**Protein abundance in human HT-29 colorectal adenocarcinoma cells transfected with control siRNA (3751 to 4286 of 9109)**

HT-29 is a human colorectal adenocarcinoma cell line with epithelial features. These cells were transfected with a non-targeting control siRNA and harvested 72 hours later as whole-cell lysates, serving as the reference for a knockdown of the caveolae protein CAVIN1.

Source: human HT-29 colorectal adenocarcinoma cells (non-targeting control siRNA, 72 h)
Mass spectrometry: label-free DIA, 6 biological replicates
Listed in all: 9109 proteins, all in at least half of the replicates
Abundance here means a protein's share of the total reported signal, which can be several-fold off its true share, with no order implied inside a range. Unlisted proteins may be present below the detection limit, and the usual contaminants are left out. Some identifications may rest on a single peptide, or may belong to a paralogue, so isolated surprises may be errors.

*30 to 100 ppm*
AAMDC; ABCC1; ABHD16A; ABT1; ACOT4; ADAP2; ADGRE5; AGPAT5; AK6; AKAP8L; ALDH3A1; ALG11; ALG8.
ANKRD17; ANKRD27; ANKRD40; ANKS1A; ANKZF1; ANO6; ANXA6; APPL1; AQP5; ARAF; ARHGAP27; ARID1B; ARL6IP1.
ARMC6; ARMC8; ASF1B; ASH2L; ATF7IP; ATG16L1; ATG2A; ATG4B; ATG7; ATP13A3; ATP6V0A2; ATP6V1F; ATP6V1G2.
ATP7A; AURKB; AVEN; B3GLCT; BABAM1; BAZ2A; BBX; BCAR1; BCKDK; BCL2L13; BCR; BET1L; BNIP1.
BPTF; BTAF1; BTF3L4; BUD13; C12orf57; C19orf53; C2CD5; C2orf49; C6orf47; C9orf78; CAAP1; CASK; CBL.
CBR4; CCDC137; CCDC22; CCDC86; CCNB1; CDC34; CDC42BPG; CDC42EP5; CDK12; CDK7; CEBPB; CENPC; CEP43.
CEP55; CFAP20; CFH; CHD1L; CHD2; CKS1B; CLASP2; CLDN7; CNOT11; CNOT6; CNOT7; COA6; COBLL1.
COG7; COG8; COMMD5; COQ5; COQ8B; CPSF2; CPSF4; CREB1; CSNK1E; CTDP1; CTDSPL2; CTTNBP2NL; CTU1.
CUX1; CWC27; CYBC1; DBR1; DCAF1; DCAF11; DCAF8; DCAKD; DCTD; DCTN6; DCUN1D1; DDX19B; DDX31.
DDX49; DHRS1; DHX29; DHX33; DHX35; DHX57; DIS3L2; DNAJB12; DNAJB6; DNAJC21; DNASE2; DOCK1; DOCK7.
DPH1; DPY19L1; DPY19L4; DR1; DSCC1; DUS2; DUS3L; DYNLT1; EARS2; ECT2; EEF2K; EIF1AD; ELOA.
ELP2; EMC4; ENC1; ENO2; ENOSF1; EPB41L5; EPHB3; ERI3; ERLEC1; EXOC5; EXOC8; FAM107B; FAM111B.
FAM193A; FAM83B; FBXL8; FCF1; FHL2; FNDC3B; FOXJ3; FUCA2; FYTTD1; GALNS; GALNT4; GATAD2A; GGA1.
GINS3; GIPC2; GLMN; GMPR2; GNAI1; GNAQ; GOLGA2; GOLPH3L; GOSR2; GPATCH8; GPN1; GPRC5C; GSTT1.
GTF2H3; H2AX; H3C15; H6PD; HCFC2; HDAC10; HDAC3; HECTD3; HERC2; HERC4; HIF1AN; HMCES; HMGN5.
HNF4A; HOXB9; HPGD; HTRA2; HTT; IAH1; ICA1; IFI27; IFIT5; IFITM3; IFT74; IFT81; IGF1R.
IGFBP6; IL18; INPP4B; INPPL1; INTS1; INTS13; INTS4; INTS5; INTS8; IRF6; IRS2; ITPRID2; JAGN1.
JMJD6; KCT2; KIF1C; KIF22; LAMA5; LANCL2; LENG9; LEO1; LIME1; LIMK1; LIMS1; LY75; LYAR.
LYRM2; LYRM7; MAD1L1; MADD; MAFG; MANBA; MAP2K6; MAP3K7; MAP3K9; MAPKAPK2; MARS2; MBNL2; MCFD2.
MEAK7; MECR; MED1; MED12; MED17; MED29; MFN2; MGAT1; MICAL1; MICOS10; MICOS13; MOCS2; MON2.
MORF4L1; MPHOSPH10; MPZL1; MRGBP; MRM1; MRPL51; MRPS12; MRPS14; MRPS21; MRPS24; MRPS5; MSH3; MSMO1.
MT-ND5; MTA1; MTA3; MTARC2; MTMR1; MTMR10; MTX1; MUC2; MYD88; MYO1B; MYO5B; NAA20; NAGLU.
NBEAL1; NCAPG2; NCOA6; NCOR2; NECTIN4; NEK7; NENF; NEPRO; NIPBL; NOA1; NRF1; NSMCE2; NSMCE3.
NTHL1; NUB1; NUBP1; NUDT1; NUMBL; NUSAP1; OASL; ODR4; ORC5; ORMDL1; OS9; OSBP2; OTULINL.
P4HA2; PACS2; PADI3; PAN3; PARD3; PARG; PARL; PAWR; PCDH11X/PCDH11Y; PDCD2L; PDCL; PDE6D; PDF.
PDZD11; PGGT1B; PGK2; PHIP; PHLDA2; PI4K2A; PIAS4; PIGK; PIK3AP1; PIK3C2B; PIK3C3; PIK3CB; PKLR.
PKN1; PKP4; PLEKHA7; PLIN4; PLK1; PNPLA2; POFUT2; POLR2F; POLR3B; POLR3F; POTEJ; POU2F1; PPIL3.
PPIP5K2; PPM1B; PPP1R37; PRIM2; PRMT3; PROM1; PRRC2B; PSME3IP1; PTGR2; PTGR3; PUM2; QPCT; QPCTL.
RAB11FIP4; RAB15; RAB22A; RAB27B; RABEP2; RABGAP1; RALGAPB; RAMAC; RAP1GAP; RARS2; RASA3; RASA4; RASAL1.
RASAL2; RBM12B; RBPJ; RBPMS; RCOR1; REEP4; REL; REPS1; RIOX2; RIPK1; RMDN1; RNASEH2B; RNF214.
RNF40; RNGTT; ROCK1; RPAP1; RPF1; RPS6KB1; RPUSD3; RRP7A; RUSF1; RWDD4; SAP130; SDHD; SERINC1.
SERINC5; SETD7; SETX; SGK2; SH2D4A; SLC17A5; SLC25A19; SLC37A4; SLC38A5; SLC39A10; SLC4A1AP; SLC52A2; SLX9.
SMAP1; SNRPC; SNX7; SNX8; SORL1; SOWAHC; SOX13; SPC24; SPPL2B; SPTY2D1; SRBD1; SRCAP; SSU72.
STAG1; STAP2; STK10; STK25; STK4; STX3; STXBP1; SYVN1; SZRD1; TAB1; TACC2; TACC3; TACO1.
TAF1B; TAF5; TARS2; TASOR; TBC1D17; TBC1D22A; TBC1D24; TBCC; TFIP11; TIMM17B; TIMM8A; TIMM8B; TINAGL1.
TM7SF2; TMA16; TMBIM6; TMC4; TMEM104; TMEM160; TMEM201; TMEM209; TMEM238; TMEM41A; TMEM41B; TMEM45B; TMEM59.
TNPO2; TOX4; TPPP; TRAPPC2L; TRAPPC4; TRIM14; TRIM24; TRIP4; TRMT11; TRMT44; TRMT5; TTC4; TTC9C.
TTI1; TTI2; TTK; TUSC2; UBAC1; UBAP2; UBE2D1; UBE2L6; UBIAD1; UBLCP1; UPF3B; URGCP; URM1.
USP19; USP34; USP4; USP47; UTP11; UTP3; UTRN; VPS13A; VPS33A; VPS50; VPS52; VRK3; VSIG10L.
WASHC2A; WASHC4; WDHD1; WDR13; WDR46; WDR6; WIPI2; WTAP; XPNPEP3; XRCC4; XRN1; YAF2; YIPF6.
YLPM1; ZBTB7A; ZC3H13; ZC3H14; ZC3H18; ZDHHC5; ZFPL1; ZFYVE19; ZMIZ1; ZMYM4; ZNF106; ZNF592; ZNF598.
ZNF830; ZNRF2; ZRSR2P1.